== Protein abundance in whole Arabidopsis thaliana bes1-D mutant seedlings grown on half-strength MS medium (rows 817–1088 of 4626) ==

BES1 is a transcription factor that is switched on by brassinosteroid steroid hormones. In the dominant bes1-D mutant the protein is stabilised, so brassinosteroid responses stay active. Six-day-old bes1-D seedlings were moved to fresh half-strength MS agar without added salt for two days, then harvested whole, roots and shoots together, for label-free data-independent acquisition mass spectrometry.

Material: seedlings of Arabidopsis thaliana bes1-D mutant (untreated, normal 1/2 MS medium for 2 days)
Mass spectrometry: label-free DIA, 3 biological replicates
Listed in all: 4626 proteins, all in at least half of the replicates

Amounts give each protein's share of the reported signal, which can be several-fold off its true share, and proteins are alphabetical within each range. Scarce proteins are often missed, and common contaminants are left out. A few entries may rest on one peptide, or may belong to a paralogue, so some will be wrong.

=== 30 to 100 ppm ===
4CLL7 4-coumarate--CoA ligase-like 7
ABCI6 ABC transporter I family member 6, chloroplastic
accD Acetyl-coenzyme A carboxylase carboxyl transferase subunit beta, chloroplastic
ADNT1 Mitochondrial adenine nucleotide transporter ADNT1
AGAL3 Alpha-galactosidase 3
APS2 ATP sulfurylase 2
APXS L-ascorbate peroxidase S, chloroplastic/mitochondrial
ARL8D ADP-ribosylation factor-like protein 8d
ASPG1 Protein ASPARTIC PROTEASE IN GUARD CELL 1
At1g04170 protein-synthesizing GTPase
At1g08110 Lactoylglutathione lyase
AT1G09180.1
At1g09620 Leucine--tRNA ligase, cytoplasmic
At1g17220 Translation initiation factor IF-2, chloroplastic
At1g26850 Probable methyltransferase PMT2
At1g27090 (thale cress) hypothetical protein
At1g29470 Probable methyltransferase PMT24
At1g29700 (thale cress) hypothetical protein
At1g30630 Coatomer subunit epsilon-1
At1g33810 Uncharacterized protein
At1g42960 Inner membrane localized protein
AT1G48860.1
At1g54780 UPF0603 protein At1g54780, chloroplastic
At1g54860 (thale cress) hypothetical protein
At1g56110 Nucleolar protein 56
At1g65270 ER membrane protein complex subunit 10
At1g73110 Ribulose bisphosphate carboxylase/oxygenase activase, chloroplastic
At1g75280 Isoflavone reductase homolog P3
At1g78850 EP1-like glycoprotein 3
At2g21160 Translocon-associated protein subunit alpha
At2g21250 NAD(P)-linked oxidoreductase superfamily protein
At2g21270 (thale cress) hypothetical protein
At2g21870 Probable ATP synthase 24 kDa subunit, mitochondrial
At2g21960 Expressed protein
AT2G26740.1
AT2G30200.1
At2g39080 Uncharacterized protein At2g39080
At2g40290 Eukaryotic translation initiation factor 2 subunit alpha homolog
At2g42690 Phospholipase A1-IIdelta
At2g44310 (thale cress) hypothetical protein
At2g45300 3-phosphoshikimate 1-carboxyvinyltransferase, chloroplastic
At2g45990 Ribosomal RNA small subunit methyltransferase G
At3g02200 Eukaryotic translation initiation factor 3 subunit M
At3g02770 Putative 4-hydroxy-4-methyl-2-oxoglutarate aldolase 1
AT3G07720.1
At3g12050 Uncharacterized protein At3g12050
At3g12800 Peroxisomal 2,4-dienoyl-CoA reductase [(3E)-enoyl-CoA-producing]
At3g13930 Dihydrolipoyllysine-residue acetyltransferase component 2 of pyruvate dehydrogenase complex, mitochondrial
At3g26450 Major latex protein, putative
AT3G44100.1
At3g62360 Uncharacterized protein At3g62360
At4g02580 NADH dehydrogenase [ubiquinone] flavoprotein 2, mitochondrial
At4g09040 Uncharacterized protein AT4g09040
At4g09670 Uncharacterized oxidoreductase At4g09670
At4g10300 (S)-ureidoglycine aminohydrolase cupin domain-containing protein
At4g10320 Isoleucine--tRNA ligase, cytoplasmic
At4g10480 Nascent polypeptide-associated complex subunit alpha-like protein 4
At4g17830 Acetylornithine deacetylase
At4g21580 Enoyl reductase (ER) domain-containing protein
At4g30010 AT4g30010/F6G3_40
At4g31530 NAD(P)-binding domain-containing protein
At4g34450 Coatomer subunit gamma
At4g38220 N-acyl-aliphatic-L-amino acid amidohydrolase
At5g05010 Coatomer subunit delta
At5g08300 Succinate--CoA ligase [ADP-forming] subunit alpha-1, mitochondrial
At5g09550 Guanosine nucleotide diphosphate dissociation inhibitor At5g09550
At5g10160 3-hydroxyacyl-[acyl-carrier-protein] dehydratase
At5g14910 AT5g14910/F2G14_30
At5g16010 3-oxo-5-alpha-steroid 4-dehydrogenase family protein
At5g19140 (thale cress) hypothetical protein
AT5G19820.1
At5g20950 Beta-D-glucan exohydrolase-like protein
At5g27390 PsbP C-terminal domain-containing protein
At5g27560 DUF1995 domain protein, putative (DUF1995)
AT5G36210.1
At5g38660 Uncharacterized protein At5g38660
At5g44720 (thale cress) hypothetical protein
At5g47840 Adenylate kinase 2, chloroplastic
At5g61510 Probable quinone oxidoreductase
At5g66720 Probable protein phosphatase 2C 80
ATPC ATP synthase subunit gamma, mitochondrial
atpE ATP synthase epsilon chain, chloroplastic
ATTI4 Defensin-like protein 196
BAM3 Beta-amylase 3, chloroplastic
BCAT4 Methionine aminotransferase BCAT4
BFRUCT4 Acid beta-fructofuranosidase 4, vacuolar
BGLU18 Beta-D-glucopyranosyl abscisate beta-glucosidase
BGLU44 Beta-glucosidase 44
BXL1 Beta-D-xylosidase 1
CAC3 Acetyl-coenzyme A carboxylase carboxyl transferase subunit alpha, chloroplastic
CAD7 Cinnamyl alcohol dehydrogenase 7
CAS1 Cycloartenol synthase
CBR2 NADH-cytochrome b5 reductase-like protein
CHI1 Chalcone--flavanone isomerase 1
CINV2 Alkaline/neutral invertase CINV2
clpP1 Chloroplastic ATP-dependent Clp protease proteolytic subunit 1
CLPP5 ATP-dependent Clp protease proteolytic subunit 5, chloroplastic
CLPR1 ATP-dependent Clp protease proteolytic subunit-related protein 1, chloroplastic
COPT5 Copper transporter 5
CORI3 Cystine lyase CORI3
COX6B-1 Cytochrome c oxidase subunit 6b-1
CPN10 10 kDa chaperonin, mitochondrial
CRD1 Magnesium-protoporphyrin IX monomethyl ester [oxidative] cyclase, chloroplastic
CYP37 Peptidyl-prolyl cis-trans isomerase CYP37, chloroplastic
CYP83B1 Cytochrome P450 83B1
CYP84A1 Cytochrome P450 84A1
CYT1 Mannose-1-phosphate guanylyltransferase 1
DAPB1 4-hydroxy-tetrahydrodipicolinate reductase 1, chloroplastic
DEGP2 Protease Do-like 2, chloroplastic
DOX1 Alpha-dioxygenase 1
DRP2A Dynamin-2A
DRP2B Dynamin-2B
E1 ALPHA Pyruvate dehydrogenase E1 component subunit alpha-1, mitochondrial
EDA2 Probable serine protease EDA2
EIF(ISO)4G1 Eukaryotic translation initiation factor isoform 4G-1
EMB2761 Threonine--tRNA ligase, chloroplastic/mitochondrial 2
ENODL14 Early nodulin-like protein 14
ENODL19 Early nodulin-like protein 19
ERF1-2 Eukaryotic peptide chain release factor subunit 1-2
EXPA3 Expansin-A3
FAD6 Omega-6 fatty acid desaturase, chloroplastic
FAH Fumarylacetoacetase
FAP1 Fatty-acid-binding protein 1
FDC2 Ferredoxin C 2, chloroplastic
FDH1 Formate dehydrogenase, chloroplastic/mitochondrial
FIGL1 ATPase family AAA domain-containing protein FIGL1
FKBP12 Peptidyl-prolyl cis-trans isomerase FKBP12
FKBP13 Peptidyl-prolyl cis-trans isomerase FKBP13, chloroplastic
FKBP16-4 Peptidyl-prolyl cis-trans isomerase FKBP16-4, chloroplastic
FLA9 Fasciclin-like arabinogalactan protein 9
FLU Protein FLUORESCENT IN BLUE LIGHT, chloroplastic
FTSZ1 Cell division protein FtsZ homolog 1, chloroplastic
GATA Glutamyl-tRNA(Gln) amidotransferase subunit A, chloroplastic/mitochondrial
GLB1 Nitrogen regulatory protein P-II homolog
GLP1 Germin-like protein subfamily 3 member 1
GLP4 Germin-like protein subfamily 2 member 1
GLYR2 Glyoxylate/succinic semialdehyde reductase 2, chloroplastic
GRXS14 Monothiol glutaredoxin-S14, chloroplastic
GSL-OH Probable 2-oxoacid dependent dioxygenase
GSTU13 Glutathione S-transferase U13
GSTU27 Glutathione S-transferase U27
HCF101 Fe-S cluster assembly factor HCF101, chloroplastic
HISN1A ATP phosphoribosyltransferase 1, chloroplastic
HPR2 Glyoxylate/hydroxypyruvate reductase A HPR2
HSK Homoserine kinase
HSP70-4 Heat shock 70 kDa protein 4
HSP90-6 Heat shock protein 90-6, mitochondrial
HST Shikimate O-hydroxycinnamoyltransferase
IAR4 Pyruvate dehydrogenase E1 component subunit alpha-2, mitochondrial
IBI1 Aspartate--tRNA ligase 2, cytoplasmic
IDH6 Isocitrate dehydrogenase [NAD] catalytic subunit 6, mitochondrial
IPMS2 2-isopropylmalate synthase 2, chloroplastic
IPP2 Isopentenyl-diphosphate Delta-isomerase II, chloroplastic
ISPH 4-hydroxy-3-methylbut-2-enyl diphosphate reductase, chloroplastic
KAB1 Probable voltage-gated potassium channel subunit beta
KAS2 3-oxoacyl-[acyl-carrier-protein] synthase II, chloroplastic
LACS4 Long chain acyl-CoA synthetase 4
LACS9 Long chain acyl-CoA synthetase 9, chloroplastic
LSM3A Sm-like protein LSM3A
LSMT-L [Fructose-bisphosphate aldolase]-lysine N-methyltransferase, chloroplastic
LTP6 Non-specific lipid-transfer protein 6
LYSA1 Diaminopimelate decarboxylase 1, chloroplastic
MES2 Methylesterase 2
MFP2 Peroxisomal fatty acid beta-oxidation multifunctional protein MFP2
MLP43 MLP-like protein 43
MSD1 Superoxide dismutase [Mn] 1, mitochondrial
MTHFR2 Methylenetetrahydrofolate reductase (NADH) 2
MUR1 GDP-mannose 4,6 dehydratase 2
NAA15 N-terminal acetyltransferase A complex auxiliary subunit NAA15
NAD-ME1 NAD-dependent malic enzyme 1, mitochondrial
NAD9 NADH dehydrogenase [ubiquinone] iron-sulfur protein 3
NAP1;1 Nucleosome assembly protein 1;1
NTF2 Nuclear transport factor 2
NTRC NADPH-dependent thioredoxin reductase 3
NUCL1 Nucleolin 1
NUDT3 Nudix hydrolase 3
OVA3 Glutamate--tRNA ligase, chloroplastic/mitochondrial
OVA6 Proline--tRNA ligase, chloroplastic/mitochondrial
PAA2 Proteasome subunit alpha type-6-B
PAB2 Polyadenylate-binding protein 2
PAB4 Polyadenylate-binding protein 4
PAT Bifunctional aspartate aminotransferase and glutamate/aspartate-prephenate aminotransferase
PATL4 Patellin-4
PBE1 Proteasome subunit beta type-5-A
PDIL1-2 Protein disulfide isomerase-like 1-2
PGD3 6-phosphogluconate dehydrogenase, decarboxylating 3, chloroplastic
PGL3 6-phosphogluconolactonase 3, chloroplastic
PHB4 Prohibitin-4, mitochondrial
PHB6 Prohibitin-6, mitochondrial
PIP Proline iminopeptidase
PIP2-6 Probable aquaporin PIP2-6
PIP2-7 Aquaporin PIP2-7
PKP2 Plastidial pyruvate kinase 2
PLC2 Phosphoinositide phospholipase C 2
PLDALPHA2 Phospholipase D alpha 2
PMDH1 Malate dehydrogenase 1, peroxisomal
PMM Phosphomannomutase
PNP1 Polyribonucleotide nucleotidyltransferase 1, chloroplastic
PNSL1 Photosynthetic NDH subunit of lumenal location 1, chloroplastic
PNSL2 Photosynthetic NDH subunit of lumenal location 2, chloroplastic
PNSL4 Photosynthetic NDH subunit of lumenal location 4, chloroplastic
PNSL5 Photosynthetic NDH subunit of lumenal location 5, chloroplastic
PP2AA1 Serine/threonine-protein phosphatase 2A 65 kDa regulatory subunit A alpha isoform
PPC3 Phosphoenolpyruvate carboxylase 3
PPC3-1.2 Probable protein phosphatase 2C 20
PPD1 PsbP domain-containing protein 1, chloroplastic
PPDK Pyruvate, phosphate dikinase 1, chloroplastic
PRS4 Ribose-phosphate pyrophosphokinase 4
PSAL Photosystem I reaction center subunit XI, chloroplastic
PSL5 Probable glucan 1,3-alpha-glucosidase
PSP Phosphoserine phosphatase, chloroplastic
PTAC6 PLASTID TRANSCRIPTIONALLY ACTIVE protein 6, chloroplastic
PUMP1 Mitochondrial uncoupling protein 1
PYL1 Abscisic acid receptor PYL1
RABD2C Ras-related protein RABD2c
RBG2 Glycine-rich RNA-binding protein 2, mitochondrial
RBP45B Polyadenylate-binding protein RBP45B
RBP47A Polyadenylate-binding protein RBP47A
REC1 Protein REDUCED CHLOROPLAST COVERAGE 1
RFNR2 Ferredoxin--NADP reductase, root isozyme 2, chloroplastic
RHD3 Protein ROOT HAIR DEFECTIVE 3
RPL13 Large ribosomal subunit protein uL13c
RPN5A 26S proteasome non-ATPase regulatory subunit 12 homolog A
RPN9B 26S proteasome non-ATPase regulatory subunit 13 homolog B
RPP3B Large ribosomal subunit protein P3y
rps11 Small ribosomal subunit protein uS11c
RPS11A Small ribosomal subunit protein uS17z
RPS11C Small ribosomal subunit protein uS17x
RPS15AD Small ribosomal subunit protein uS8x
RPS16-1 Small ribosomal subunit protein bS16cy
RPS20B Small ribosomal subunit protein uS10y
RPS23A Small ribosomal subunit protein uS12z
RPS2A Small ribosomal subunit protein uS5z
RPS3AA Small ribosomal subunit protein eS1z
RPT4B 26S proteasome regulatory subunit S10B homolog B
RS40 Serine/arginine-rich splicing factor RS40
SAHH2 Adenosylhomocysteinase 2
SBP1 Selenium-binding protein 1
SCPL49 Serine carboxypeptidase-like 49
SDH1-1 Succinate dehydrogenase [ubiquinone] flavoprotein subunit 1, mitochondrial
SEC31B Protein transport protein SEC31 homolog B
SECA1 Protein translocase subunit SECA1, chloroplastic
SKL2 Probable inactive shikimate kinase like 2, chloroplastic
SKU5 Monocopper oxidase-like protein SKU5
SMT1 Cycloartenol-C-24-methyltransferase
SMT2 24-methylenesterol C-methyltransferase 2
SOT16 Cytosolic sulfotransferase 16
SOT17 Cytosolic sulfotransferase 17
SSL9 Protein STRICTOSIDINE SYNTHASE-LIKE 9
SUMO1 Small ubiquitin-related modifier 1
SYNO Asparagine--tRNA ligase, chloroplastic/mitochondrial
SYT1 Synaptotagmin-1
TIC40 Protein TIC 40, chloroplastic
TIF3H1 Eukaryotic translation initiation factor 3 subunit H
TOC159 Translocase of chloroplast 159, chloroplastic
TOC33 Translocase of chloroplast 33, chloroplastic
TPP2 Tripeptidyl-peptidase 2
TSA1 Tryptophan synthase alpha chain, chloroplastic
TSB2 Tryptophan synthase beta chain 2, chloroplastic
UGT75B1 UDP-glycosyltransferase 75B1
UGT78D1 Flavonol-3-O-rhamnosyltransferase
UGT89C1 Flavonol 7-O-rhamnosyltransferase
UP3 Stress-response A/B barrel domain-containing protein UP3
VDE1 Violaxanthin de-epoxidase, chloroplastic
VEP1 3-oxo-Delta(4,5)-steroid 5-beta-reductase
VHA-D V-type proton ATPase subunit D
VIPP1 Membrane-associated protein VIPP1, chloroplastic
WHY1 Single-stranded DNA-binding protein WHY1, chloroplastic
XTH7 Probable xyloglucan endotransglucosylase/hydrolase protein 7
ycf3 Photosystem I assembly protein Ycf3
YCF54 Protein YCF54, chloroplastic
ZDS1 Zeta-carotene desaturase, chloroplastic/chromoplastic